**Ornithine aminotransferase (oat) in Danio rerio [F8W5L3]**

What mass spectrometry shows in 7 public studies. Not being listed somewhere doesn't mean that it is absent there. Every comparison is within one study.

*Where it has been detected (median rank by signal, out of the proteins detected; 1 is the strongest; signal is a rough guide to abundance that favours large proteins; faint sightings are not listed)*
- gastrointestinal tract | rank 58 of 1700 (1 study)
- liver | rank 520 of 5200 (1 study)
- PAC2 cells | rank 970 of 6400 (1 study)
- eye | rank 1200 of 2700 (1 study)
- atrium | rank 1700 of 5300 (1 study)
- ventricle | rank 1700 of 5000 (1 study)
- larval trunk | rank 3100 of 5700 (1 study)

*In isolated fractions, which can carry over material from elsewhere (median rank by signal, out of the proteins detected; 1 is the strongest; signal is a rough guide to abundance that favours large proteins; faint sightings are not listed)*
- retina photoreceptors, outer segments | rank 140 of 1000 (1 study)

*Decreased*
- zebrafish PAC2 embryonic cell line cultured cells | day 14 (stationary phase) vs day 8 (exponential phase) | 2.2-fold (n=4)
- zebrafish PAC2 embryonic cell line cultured cells | day 28 (late stationary phase) vs day 4 (early exponential phase) | 2.1-fold (n=3)
- zebrafish PAC2 embryonic cell line cultured cells | day 18 (early stationary phase) vs day 7 (mid-exponential phase) | 2.8-fold (n=3)

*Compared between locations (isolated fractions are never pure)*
- lens of adult wild-type AB zebrafish | lens nucleus vs lens cortex | 4.1-fold higher (n=3)